## SERPINE1 – Plasminogen activator inhibitor 1 in Sus scrofa

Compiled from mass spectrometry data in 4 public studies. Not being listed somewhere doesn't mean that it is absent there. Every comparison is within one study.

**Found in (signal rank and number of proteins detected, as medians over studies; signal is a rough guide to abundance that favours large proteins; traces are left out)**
* anterior pituitary cells  no. 97 of 6400 (1 study)
* granulosa cells  no. 1700 of 3100 (1 study)

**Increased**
* blood plasma of female Yorkshire pigs depleted of abundant proteins, 36 h into the experiment; abdominal sepsis with early APRV vs sham laparotomy: 3.7x (n=4)
* lung biopsies of anaesthetised Yorkshire pigs; endpoint after lipopolysaccharide-induced lung injury vs before injury: 12x (n=5)